Protein differences between human TE03 embryonic stem cells and foreskin fibroblasts (1 to 336 of 2019)

Human TE03 embryonic stem cells, which are pluripotent, were compared with human foreskin fibroblasts, a differentiated somatic cell type. Whole-cell extracts of each were analysed by label-free shotgun mass spectrometry. The study asked which RNA-binding proteins distinguish the pluripotent state.

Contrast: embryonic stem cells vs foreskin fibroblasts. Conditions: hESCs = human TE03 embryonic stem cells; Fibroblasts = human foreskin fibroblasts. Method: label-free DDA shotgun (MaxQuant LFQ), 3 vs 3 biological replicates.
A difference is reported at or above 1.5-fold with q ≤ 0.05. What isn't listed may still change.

Of 3239 proteins compared, 916 were higher and 1103 lower in “hESCs” than in “Fibroblasts”.

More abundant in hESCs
SERPINB9 (Serpin B9): 720-fold, 3/3 agree, q=2e-07; AASS (Alpha-aminoadipic semialdehyde synthase, mitochondrial): 400-fold, 3/3 agree, q=1e-06; RCC2 (Protein RCC2): 360-fold, 3/3 agree, q=3e-07; MSH6 (DNA mismatch repair protein Msh6): 150-fold, 3/3 agree, q=3e-07; KRT19 (Keratin, type I cytoskeletal 19): 120-fold, 3/3 agree, q=3e-05; SMS (Spermine synthase): 110-fold, 3/3 agree, q=9e-05; KPNA2 (Importin subunit alpha-1): 81-fold, 3/3 agree, q=2e-06; XPO5 (Exportin-5): 66-fold, 3/3 agree, q=7e-05; FEN1 (Flap endonuclease 1): 50-fold, 3/3 agree, q=8e-05; MCM5 (DNA replication licensing factor MCM5): 50-fold, 3/3 agree, q=1e-05; CTPS2 (CTP synthase 2): 48-fold, 3/3 agree, q=2e-06; MCM6 (DNA replication licensing factor MCM6): 48-fold, 3/3 agree, q=0.0001; SMARCA5 (SWI/SNF-related matrix-associated actin-dependent regulator of chromatin subfamily A member 5): 39-fold, 3/3 agree, q=3e-06; PDCD11 (Protein RRP5 homolog): 38-fold, 3/3 agree, q=2e-06; KRT18 (Keratin, type I cytoskeletal 18): 38-fold, 3/3 agree, q=6e-06; SLC2A3/SLC2A14 (Solute carrier family 2, facilitated glucose transporter member 3): 37-fold, 3/3 agree, q=8e-06.
NASP (Nuclear autoantigenic sperm protein): 34-fold, 3/3 agree, q=3e-07; MCM2 (DNA replication licensing factor MCM2): 33-fold, 3/3 agree, q=0.0002; PARP1 (Poly [ADP-ribose] polymerase 1): 31-fold, 3/3 agree, q=1e-06; PLIN2 (Perilipin-2): 30-fold, 3/3 agree, q=9e-05; IGF2BP1 (Insulin-like growth factor 2 mRNA-binding protein 1): 28-fold, 3/3 agree, q=4e-07; KRT8 (Keratin, type II cytoskeletal 8): 27-fold, 3/3 agree, q=2e-05; DDX18 (ATP-dependent RNA helicase DDX18): 27-fold, 3/3 agree, q=2e-06; MCM4 (DNA replication licensing factor MCM4): 27-fold, 3/3 agree, q=4e-05; DDX21 (Nucleolar RNA helicase 2): 27-fold, 3/3 agree, q=2e-06; TCEA1 (Transcription elongation factor A protein 1): 25-fold, 3/3 agree, q=4e-06; CBS (Cystathionine beta-synthase): 24-fold, 3/3 agree, q=1e-05; SRP14 (Signal recognition particle 14 kDa protein): 21-fold, 3/3 agree, q=3e-05; MCM3 (DNA replication licensing factor MCM3): 20-fold, 3/3 agree, q=4e-05; SMARCA4 (SWI/SNF-related matrix-associated actin-dependent regulator of chromatin subfamily A member 4): 19-fold, 3/3 agree, q=3e-06; STAG2 (Cohesin subunit SA-2): 18-fold, 3/3 agree, q=9e-05; PES1 (Pescadillo homolog): 17-fold, 3/3 agree, q=0.0001.
MTREX (Exosome RNA helicase MTR4): 17-fold, 3/3 agree, q=3e-05; NUDCD1 (NudC domain-containing protein 1): 16-fold, 3/3 agree, q=2e-05; KDM1A (Lysine-specific histone demethylase 1A): 16-fold, 3/3 agree, q=7e-06; DCXR (L-xylulose reductase): 15-fold, 3/3 agree, q=1e-05; CMAS (N-acylneuraminate cytidylyltransferase): 15-fold, 3/3 agree, q=0.001; RFC3 (Replication factor C subunit 3): 15-fold, 3/3 agree, q=0.0005; GTF2I (General transcription factor II-I): 14-fold, 3/3 agree, q=1e-06; FLNB (Filamin-B): 14-fold, 3/3 agree, q=9e-06; BLMH (Bleomycin hydrolase): 14-fold, 3/3 agree, q=6e-06; PDLIM1 (PDZ and LIM domain protein 1): 14-fold, 3/3 agree, q=9e-05; NPM3 (Nucleoplasmin-3): 14-fold, 3/3 agree, q=1e-05; AGL (Glycogen debranching enzyme): 14-fold, 3/3 agree, q=7e-05; HK2 (Hexokinase-2): 13-fold, 3/3 agree, q=3e-05; HEATR1 (HEAT repeat-containing protein 1): 13-fold, 3/3 agree, q=2e-05; POLR2A (DNA-directed RNA polymerase II subunit RPB1): 13-fold, 3/3 agree, q=2e-05; MCM7 (DNA replication licensing factor MCM7): 13-fold, 3/3 agree, q=8e-05.
CPSF1 (Cleavage and polyadenylation specificity factor subunit 1): 12-fold, 3/3 agree, q=3e-05; PDS5A (Sister chromatid cohesion protein PDS5 homolog A): 12-fold, 3/3 agree, q=4e-05; CTSC (Dipeptidyl peptidase 1): 12-fold, 3/3 agree, q=8e-05; WDR12 (Ribosome biogenesis protein WDR12): 11-fold, 3/3 agree, q=7e-05; SMARCC1 (SWI/SNF complex subunit SMARCC1): 11-fold, 3/3 agree, q=4e-06; CHD4 (Chromodomain-helicase-DNA-binding protein 4): 11-fold, 3/3 agree, q=2e-05; SIN3A (Paired amphipathic helix protein Sin3a): 11-fold, 3/3 agree, q=1e-05; PTMA (Prothymosin alpha): 11-fold, 3/3 agree, q=5e-05; LRBA (Lipopolysaccharide-responsive and beige-like anchor protein): 10-fold, 3/3 agree, q=0.0005; RPA1 (Replication protein A 70 kDa DNA-binding subunit): 10-fold, 3/3 agree, q=8e-05; TFAM (Transcription factor A, mitochondrial): 10-fold, 3/3 agree, q=0.002; PSAT1 (Phosphoserine aminotransferase): 10-fold, 3/3 agree, q=5e-05; NSUN2 (RNA cytosine C(5)-methyltransferase NSUN2): 10-fold, 3/3 agree, q=0.0004; CKB (Creatine kinase B-type): 9.7-fold, 3/3 agree, q=6e-06; PPM1G (Protein phosphatase 1G): 9.2-fold, 3/3 agree, q=3e-05; ZC3H4 (Zinc finger CCCH domain-containing protein 4): 8.9-fold, 3/3 agree, q=0.0007.
STK26 (Serine/threonine-protein kinase 26): 8.4-fold, 3/3 agree, q=5e-05; RRM1 (Ribonucleoside-diphosphate reductase large subunit): 8.3-fold, 3/3 agree, q=0.001; DRG1 (Developmentally-regulated GTP-binding protein 1): 8.2-fold, 3/3 agree, q=0.0001; THRAP3 (Thyroid hormone receptor-associated protein 3): 8.2-fold, 3/3 agree, q=0.0001; CBX5 (Chromobox protein homolog 5): 8.1-fold, 3/3 agree, q=3e-05; SMC2 (Structural maintenance of chromosomes protein 2): 8-fold, 3/3 agree, q=0.004; RRP12 (RRP12-like protein): 7.9-fold, 3/3 agree, q=0.0003; PAK1 (Serine/threonine-protein kinase PAK 1): 7.8-fold, 3/3 agree, q=0.0009; RPA2 (Replication protein A 32 kDa subunit): 7.4-fold, 3/3 agree, q=9e-05; FAM136A (Protein FAM136A): 7.3-fold, 3/3 agree, q=7e-05; PPP6R3 (Serine/threonine-protein phosphatase 6 regulatory subunit 3): 7.3-fold, 3/3 agree, q=4e-05; ARFGEF1 (Brefeldin A-inhibited guanine nucleotide-exchange protein 1): 7-fold, 3/3 agree, q=0.0006; NUP205 (Nuclear pore complex protein Nup205): 7-fold, 3/3 agree, q=1e-05; SAFB (Scaffold attachment factor B1): 6.9-fold, 3/3 agree, q=0.0001; NQO2 (Ribosyldihydronicotinamide dehydrogenase [quinone]): 6.8-fold, 3/3 agree, q=0.0001; WDFY1 (WD repeat and FYVE domain-containing protein 1): 6.8-fold, 3/3 agree, q=0.001.
RBBP7 (Histone-binding protein RBBP7): 6.7-fold, 3/3 agree, q=0.0009; PPT1 (Palmitoyl-protein thioesterase 1): 6.6-fold, 3/3 agree, q=2e-05; TBL3 (Transducin beta-like protein 3): 6.5-fold, 3/3 agree, q=0.0004; CHERP (Calcium homeostasis endoplasmic reticulum protein): 6.4-fold, 3/3 agree, q=0.0003.

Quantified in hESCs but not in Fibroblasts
LIN28A (Protein lin-28 homolog A): 3/3 replicates; DNMT3B (DNA (cytosine-5)-methyltransferase 3B): 3/3 replicates; NLRP2 (NACHT, LRR and PYD domains-containing protein 2): 3/3 replicates; L1TD1 (LINE-1 type transposase domain-containing protein 1): 3/3 replicates; MSH2 (DNA mismatch repair protein Msh2): 3/3 replicates; HMGB3 (High mobility group protein B3): 3/3 replicates; MDN1 (Midasin): 3/3 replicates; PPAT (Amidophosphoribosyltransferase): 3/3 replicates.
DPPA4 (Developmental pluripotency-associated protein 4): 3/3 replicates; HSPA2 (Heat shock-related 70 kDa protein 2): 3/3 replicates; WDHD1 (WD repeat and HMG-box DNA-binding protein 1): 3/3 replicates; PODXL (Podocalyxin): 3/3 replicates; GLDC (Glycine dehydrogenase (decarboxylating), mitochondrial): 3/3 replicates; TRIM71 (E3 ubiquitin-protein ligase TRIM71): 3/3 replicates; DNMT3A (DNA (cytosine-5)-methyltransferase 3A): 3/3 replicates; CEBPZ (CCAAT/enhancer-binding protein zeta): 3/3 replicates.
EPPK1 (Epiplakin): 3/3 replicates; NUP210 (Nuclear pore membrane glycoprotein 210): 3/3 replicates; PTBP2 (Polypyrimidine tract-binding protein 2): 3/3 replicates; MAN2C1 (Alpha-mannosidase 2C1): 3/3 replicates; CRMP1 (Dihydropyrimidinase-related protein 1): 3/3 replicates; ANXA3 (Annexin A3): 3/3 replicates; NOC2L (Nucleolar complex protein 2 homolog): 3/3 replicates; SALL4 (Sal-like protein 4): 3/3 replicates.
VAT1L (Synaptic vesicle membrane protein VAT-1 homolog-like): 3/3 replicates; CPVL (Probable serine carboxypeptidase CPVL): 3/3 replicates; UBE2O ((E3-independent) E2 ubiquitin-conjugating enzyme): 3/3 replicates; NCAPD2 (Condensin complex subunit 1): 3/3 replicates; ANK3 (Ankyrin-3): 3/3 replicates; NHERF1 (Na(+)/H(+) exchange regulatory cofactor NHE-RF1): 3/3 replicates; MTA3 (Metastasis-associated protein MTA3): 3/3 replicates; JUP (Junction plakoglobin): 3/3 replicates.
USP10 (Ubiquitin carboxyl-terminal hydrolase 10): 3/3 replicates; BCCIP (BRCA2 and CDKN1A-interacting protein): 3/3 replicates; F11R (Junctional adhesion molecule A): 3/3 replicates; MYEF2 (Myelin expression factor 2): 3/3 replicates; CDH1 (Cadherin-1): 3/3 replicates; EML4 (Echinoderm microtubule-associated protein-like 4): 3/3 replicates; NOLC1 (Nucleolar and coiled-body phosphoprotein 1): 3/3 replicates; PPM1B (Protein phosphatase 1B): 3/3 replicates.
GGCT (Gamma-glutamylcyclotransferase): 3/3 replicates; TSTD1 (Thiosulfate:glutathione sulfurtransferase): 3/3 replicates; SLC16A1 (Monocarboxylate transporter 1): 3/3 replicates; ISG15 (Ubiquitin-like protein ISG15): 3/3 replicates; HAT1 (Histone acetyltransferase type B catalytic subunit): 3/3 replicates; AFDN (Afadin): 3/3 replicates; CISD1 (CDGSH iron-sulfur domain-containing protein 1): 3/3 replicates; RFC4 (Replication factor C subunit 4): 3/3 replicates.
TPD52 (Tumor protein D52): 3/3 replicates; CYP2S1 (Cytochrome P450 2S1): 3/3 replicates; SEC23B (Protein transport protein Sec23B): 3/3 replicates; EPCAM (Epithelial cell adhesion molecule): 3/3 replicates; HELLS (Lymphoid-specific helicase): 3/3 replicates; RFC2 (Replication factor C subunit 2): 3/3 replicates; CIAPIN1 (Anamorsin): 3/3 replicates; CHEK2 (Serine/threonine-protein kinase Chk2): 3/3 replicates.
FBXO2 (F-box only protein 2): 3/3 replicates; CD2AP (CD2-associated protein): 3/3 replicates; RRP1B (Ribosomal RNA processing protein 1 homolog B): 3/3 replicates; POLD1 (DNA polymerase delta catalytic subunit): 3/3 replicates; RAD50 (DNA repair protein RAD50): 3/3 replicates; DNMT1 (DNA (cytosine-5)-methyltransferase 1): 3/3 replicates; CSRP2 (Cysteine and glycine-rich protein 2): 3/3 replicates; PSPH (Phosphoserine phosphatase): 3/3 replicates.
DHTKD1 (2-oxoadipate dehydrogenase complex component E1): 3/3 replicates; CKMT1A (Creatine kinase U-type, mitochondrial): 3/3 replicates; VRK1 (Serine/threonine-protein kinase VRK1): 3/3 replicates; TNRC18 (Trinucleotide repeat-containing gene 18 protein): 3/3 replicates; EXOSC10 (Exosome complex component 10): 3/3 replicates; ZMYND8 (Zinc finger MYND-type containing 8): 3/3 replicates; WDR5 (WD repeat-containing protein 5): 3/3 replicates; GTPBP1 (GTP-binding protein 1): 3/3 replicates.
RIF1 (Telomere-associated protein RIF1): 3/3 replicates; ZNF462 (Zinc finger protein 462): 3/3 replicates; YTHDC1 (YTH domain-containing protein 1): 3/3 replicates; AAAS (Aladin): 3/3 replicates; RFC5 (Replication factor C subunit 5): 3/3 replicates; GIT1 (ARF GTPase-activating protein GIT1): 3/3 replicates; HMGN3 (High mobility group nucleosome-binding domain-containing protein 3): 3/3 replicates; DAP3 (Small ribosomal subunit protein mS29): 3/3 replicates.
BCAM (Basal cell adhesion molecule): 3/3 replicates; WBP11 (WW domain-binding protein 11): 3/3 replicates; GCA (Grancalcin): 3/3 replicates; LIN28B (Protein lin-28 homolog B): 3/3 replicates.

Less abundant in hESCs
MYO1C (Unconventional myosin-Ic): 340-fold, 3/3 agree, q=1e-06; S100A4 (Protein S100-A4): 310-fold, 3/3 agree, q=3e-07; S100A6 (Protein S100-A6): 250-fold, 2/2 agree, q=3e-07; VIM (Vimentin): 230-fold, 3/3 agree, q=1e-07; COL6A1 (Collagen alpha-1(VI) chain): 200-fold, 3/3 agree, q=0.0002; AKR1C2 (Aldo-keto reductase family 1 member C2): 180-fold, 3/3 agree, q=2e-06; CD59 (CD59 glycoprotein): 120-fold, 3/3 agree, q=3e-05; AHNAK (Neuroblast differentiation-associated protein AHNAK): 120-fold, 3/3 agree, q=4e-07; SNX9 (Sorting nexin-9): 110-fold, 3/3 agree, q=7e-07; LRP1 (Prolow-density lipoprotein receptor-related protein 1): 110-fold, 3/3 agree, q=1e-06; P3H1 (Prolyl 3-hydroxylase 1): 100-fold, 3/3 agree, q=5e-07; NIBAN2 (Protein Niban 2): 100-fold, 3/3 agree, q=6e-07; DNAJC13 (DnaJ homolog subfamily C member 13): 95-fold, 2/2 agree, q=2e-05; SNTB2 (Beta-2-syntrophin): 88-fold, 2/2 agree, q=5e-05; ASPH (Aspartyl/asparaginyl beta-hydroxylase): 64-fold, 3/3 agree, q=8e-05; MYLK (Myosin light chain kinase, smooth muscle): 57-fold, 3/3 agree, q=0.0003; PTGIS (Prostacyclin synthase): 56-fold, 2/2 agree, q=8e-05; CSRP1 (Cysteine and glycine-rich protein 1): 55-fold, 2/2 agree, q=3e-06; IFI16 (Gamma-interferon-inducible protein 16): 52-fold, 2/2 agree, q=8e-05; FABP3 (Fatty acid-binding protein, heart): 47-fold, 3/3 agree, q=7e-06; ACAA1 (3-ketoacyl-CoA thiolase, peroxisomal): 46-fold, 3/3 agree, q=5e-06; PLOD3 (Multifunctional procollagen lysine hydroxylase and glycosyltransferase LH3): 45-fold, 3/3 agree, q=3e-06; NPC1 (NPC intracellular cholesterol transporter 1): 44-fold, 2/2 agree, q=2e-05; ATP2B4 (Plasma membrane calcium-transporting ATPase 4): 43-fold, 3/3 agree, q=2e-06; ANXA4 (Annexin A4): 40-fold, 3/3 agree, q=3e-06; GSN (Gelsolin): 39-fold, 3/3 agree, q=9e-06; LMNA (Prelamin-A/C): 39-fold, 3/3 agree, q=3e-07; ANXA1 (Annexin A1): 36-fold, 3/3 agree, q=1e-05.
GBE1 (1,4-alpha-glucan-branching enzyme): 35-fold, 3/3 agree, q=3e-07; SOD2 (Superoxide dismutase [Mn], mitochondrial): 30-fold, 3/3 agree, q=4e-05; ACADVL (Very long-chain specific acyl-CoA dehydrogenase, mitochondrial): 29-fold, 3/3 agree, q=7e-06; CD151 (CD151 antigen): 24-fold, 2/2 agree, q=5e-05; LSS (Lanosterol synthase): 24-fold, 3/3 agree, q=1e-05; MAPK3 (Mitogen-activated protein kinase 3): 24-fold, 3/3 agree, q=5e-06; CD81 (CD81 antigen): 23-fold, 3/3 agree, q=6e-06; ANXA2/ANXA2P2 (Annexin A2): 23-fold, 3/3 agree, q=3e-07; FDXR (NADPH:adrenodoxin oxidoreductase, mitochondrial): 22-fold, 3/3 agree, q=0.0001; ACOT1/ACOT2 (Acyl-coenzyme A thioesterase 1): 22-fold, 3/3 agree, q=2e-05; LGALS1 (Galectin-1): 22-fold, 3/3 agree, q=3e-06; SDCBP (Syntenin-1): 21-fold, 3/3 agree, q=6e-06; AK1 (Adenylate kinase isoenzyme 1): 21-fold, 3/3 agree, q=9e-06; UTRN (Utrophin): 21-fold, 3/3 agree, q=0.0003; PRKAR1A (cAMP-dependent protein kinase type I-alpha regulatory subunit): 21-fold, 3/3 agree, q=2e-06; ABHD14B (Putative protein-lysine deacylase ABHD14B): 19-fold, 2/2 agree, q=2e-05; SQSTM1 (Sequestosome-1): 19-fold, 3/3 agree, q=6e-06; S100A10 (Protein S100-A10): 18-fold, 3/3 agree, q=8e-06; ESYT2 (Extended synaptotagmin-2): 18-fold, 3/3 agree, q=0.006; PLOD1 (Procollagen-lysine,2-oxoglutarate 5-dioxygenase 1): 17-fold, 3/3 agree, q=0.0001; FLNC (Filamin-C): 16-fold, 3/3 agree, q=3e-05; TMEM109 (Voltage-gated monoatomic cation channel TMEM109): 16-fold, 2/2 agree, q=0.02; GNS (N-acetylglucosamine-6-sulfatase): 16-fold, 3/3 agree, q=6e-06; PITRM1 (Presequence protease, mitochondrial): 15-fold, 3/3 agree, q=1e-05; P3H3 (Prolyl 3-hydroxylase 3): 15-fold, 2/2 agree, q=9e-05; CAST (Calpastatin): 15-fold, 2/2 agree, q=0.0001; RCN3 (Reticulocalbin-3): 14-fold, 2/2 agree, q=1e-05; PLEC (Plectin): 14-fold, 3/3 agree, q=1e-06.
COMT (Catechol O-methyltransferase): 14-fold, 3/3 agree, q=1e-05; BAG2 (BAG family molecular chaperone regulator 2): 14-fold, 3/3 agree, q=4e-05; GNG12 (Guanine nucleotide-binding protein G(I)/G(S)/G(O) subunit gamma-12): 13-fold, 3/3 agree, q=3e-06; SFXN3 (Sideroflexin-3): 13-fold, 3/3 agree, q=0.0002; MVD (Diphosphomevalonate decarboxylase): 13-fold, 3/3 agree, q=0.0003; TWF1 (Twinfilin-1): 13-fold, 3/3 agree, q=1e-05; THY1 (Thy-1 membrane glycoprotein): 13-fold, 3/3 agree, q=2e-05; CTSB (Cathepsin B): 13-fold, 3/3 agree, q=3e-05; MYL9 (Myosin regulatory light polypeptide 9): 12-fold, 2/2 agree, q=0.0001; ITGAV (Integrin alpha-V): 12-fold, 3/3 agree, q=0.001; RNH1 (Ribonuclease inhibitor): 12-fold, 3/3 agree, q=1e-06; SEC22B (Vesicle-trafficking protein SEC22b): 11-fold, 3/3 agree, q=3e-06; COLGALT1 (Procollagen galactosyltransferase 1): 11-fold, 2/2 agree, q=0.0003; GPX8 (Probable glutathione peroxidase 8): 11-fold, 3/3 agree, q=6e-05; SCARB2 (Lysosome membrane protein 2): 11-fold, 3/3 agree, q=0.0004; PLPP3 (Phospholipid phosphatase 3): 11-fold, 3/3 agree, q=0.0003; LAMP1 (Lysosome-associated membrane glycoprotein 1): 10-fold, 3/3 agree, q=1e-05; ALCAM (CD166 antigen): 10-fold, 3/3 agree, q=9e-06; VPS18 (Vacuolar protein sorting-associated protein 18 homolog): 10-fold, 2/2 agree, q=0.0009; ALAD (Delta-aminolevulinic acid dehydratase): 10-fold, 2/2 agree, q=0.0001; ATL3 (Atlastin GTPase 3): 10-fold, 3/3 agree, q=3e-06; SH3BGRL3 (SH3 domain-binding glutamic acid-rich-like protein 3): 9.9-fold, 3/3 agree, q=6e-06; TUBB6 (Tubulin beta-6 chain): 9.7-fold, 3/3 agree, q=2e-06; GLTP (Glycolipid transfer protein): 9.6-fold, 2/2 agree, q=8e-05; EEA1 (Early endosome antigen 1): 9.4-fold, 3/3 agree, q=2e-05; PDLIM7 (PDZ and LIM domain protein 7): 9.4-fold, 3/3 agree, q=0.0001; CKAP4 (Cytoskeleton-associated protein 4): 9.2-fold, 3/3 agree, q=2e-06; PPP3CA (Protein phosphatase 3 catalytic subunit alpha): 9.2-fold, 3/3 agree, q=8e-05.

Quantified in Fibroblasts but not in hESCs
ANPEP (Aminopeptidase N): 3/3 replicates; MVP (Major vault protein): 3/3 replicates; MYOF (Myoferlin): 3/3 replicates; COL6A3 (Collagen alpha-3(VI) chain): 3/3 replicates; MME (Neprilysin): 3/3 replicates; EHD2 (EH domain-containing protein 2): 3/3 replicates; LGALS3 (Galectin-3): 3/3 replicates; CAPN2 (Calpain-2 catalytic subunit): 3/3 replicates; CAV1 (Caveolin-1): 3/3 replicates; CAVIN1 (Caveolae-associated protein 1): 3/3 replicates; CD63 (CD63 antigen): 3/3 replicates; NT5E (5'-nucleotidase): 3/3 replicates.
HSPB6 (Heat shock protein beta-6): 3/3 replicates; COL6A2 (Collagen alpha-2(VI) chain): 3/3 replicates; SQOR (Sulfide:quinone oxidoreductase, mitochondrial): 3/3 replicates; CD44 (CD44 antigen): 3/3 replicates; GPNMB (Transmembrane glycoprotein NMB): 3/3 replicates; CTSK (Cathepsin K): 3/3 replicates; CAMK2D (Calcium/calmodulin-dependent protein kinase type II subunit delta): 3/3 replicates; EHD1 (EH domain-containing protein 1): 3/3 replicates; FKBP9 (Peptidyl-prolyl cis-trans isomerase FKBP9): 3/3 replicates; DPP4 (Dipeptidyl peptidase 4): 3/3 replicates; FN1 (Fibronectin): 3/3 replicates; PTGS1 (Prostaglandin G/H synthase 1): 3/3 replicates.
NQO1 (NAD(P)H dehydrogenase [quinone] 1): 3/3 replicates; ALDH1A1 (Aldehyde dehydrogenase 1A1): 3/3 replicates; CAT (Catalase): 3/3 replicates; CAVIN3 (Caveolae-associated protein 3): 3/3 replicates; NNMT (Nicotinamide N-methyltransferase): 3/3 replicates; MAP1A (Microtubule-associated protein 1A): 3/3 replicates; TSPO (Translocator protein): 3/3 replicates; FAM114A1 (Protein NOXP20): 3/3 replicates; COL1A1 (Collagen alpha-1(I) chain): 3/3 replicates; MRC2 (C-type mannose receptor 2): 3/3 replicates; RNPEP (Aminopeptidase B): 3/3 replicates; COL1A2 (Collagen alpha-2(I) chain): 3/3 replicates.
FAP (Prolyl endopeptidase FAP): 3/3 replicates; THBS1 (Thrombospondin-1): 3/3 replicates; AKR1C1 (Aldo-keto reductase family 1 member C1): 3/3 replicates; SERPINE2 (Glia-derived nexin): 3/3 replicates; CCDC80 (Coiled-coil domain-containing protein 80): 3/3 replicates; KANK2 (KN motif and ankyrin repeat domain-containing protein 2): 3/3 replicates; MMP14 (Matrix metalloproteinase-14): 3/3 replicates; DCN (Decorin): 3/3 replicates; PALLD (Palladin): 3/3 replicates; ITGA5 (Integrin alpha-5): 3/3 replicates; ADH1B/ADH1A (All-trans-retinol dehydrogenase [NAD(+)] ADH1B): 3/3 replicates; BICD1 (Protein bicaudal D homolog 1): 3/3 replicates.
KCTD12 (BTB/POZ domain-containing protein KCTD12): 3/3 replicates; IKBIP (Inhibitor of nuclear factor kappa-B kinase-interacting protein): 3/3 replicates; FHL2 (Four and a half LIM domains protein 2): 3/3 replicates; GRN (Progranulin): 3/3 replicates; EHD3 (EH domain-containing protein 3): 3/3 replicates; ALDH1L2 (Mitochondrial 10-formyltetrahydrofolate dehydrogenase): 3/3 replicates; CRYAB (Alpha-crystallin B chain): 3/3 replicates; MYO1D (Unconventional myosin-Id): 3/3 replicates; OXCT1 (Succinyl-CoA:3-ketoacid coenzyme A transferase 1, mitochondrial): 3/3 replicates; SOD3 (Extracellular superoxide dismutase [Cu-Zn]): 3/3 replicates; MAPK15 (Mitogen-activated protein kinase 15): 3/3 replicates; FAM120A (Constitutive coactivator of PPAR-gamma-like protein 1): 3/3 replicates.
FBLN1 (Fibulin-1): 3/3 replicates; ECE1 (Endothelin-converting enzyme 1): 3/3 replicates; AHNAK2 (Protein AHNAK2): 3/3 replicates; ITGA2 (Integrin alpha-2): 3/3 replicates; RAI14 (Ankycorbin): 3/3 replicates; ETHE1 (Persulfide dioxygenase ETHE1, mitochondrial): 3/3 replicates; TNS1 (Tensin-1): 3/3 replicates; CAV2 (Caveolin-2): 3/3 replicates; RECK (Reversion-inducing cysteine-rich protein with Kazal motifs): 3/3 replicates; CFL2 (Cofilin-2): 3/3 replicates; CD47 (Leukocyte surface antigen CD47): 3/3 replicates; TRIM26 (Tripartite motif-containing protein 26): 3/3 replicates.
H6PD (GDH/6PGL endoplasmic bifunctional protein): 3/3 replicates; PALM2AKAP2 (PALM2-AKAP2 fusion protein): 3/3 replicates; GPAA1 (GPI-anchor transamidase component GPAA1): 3/3 replicates; DDR2 (Discoidin domain-containing receptor 2): 3/3 replicates; EGFR (Epidermal growth factor receptor): 3/3 replicates; TMEM119 (Transmembrane protein 119): 3/3 replicates; CMSS1 (Protein CMSS1): 3/3 replicates; SERPINB2 (Plasminogen activator inhibitor 2): 3/3 replicates; GSTM3 (Glutathione S-transferase Mu 3): 3/3 replicates; TCIRG1 (V-type proton ATPase 116 kDa subunit a 3): 3/3 replicates; PDGFRB (Platelet-derived growth factor receptor beta): 3/3 replicates; GLIPR2 (Golgi-associated plant pathogenesis-related protein 1): 3/3 replicates.

The pluripotency-associated proteins LIN28A, DNMT3B, L1TD1 and DPPA4 were detected only in the stem cells, and DNA replication licensing factors MCM2 to MCM6 and nucleolar RNA helicases are higher, consistent with rapid proliferation. Fibroblasts instead carry vimentin, S100A4, collagen VI and caveolae proteins such as caveolin-1 and cavin-1. The two cell types are grown under different culture conditions, so some differences reflect culture as well as cell identity.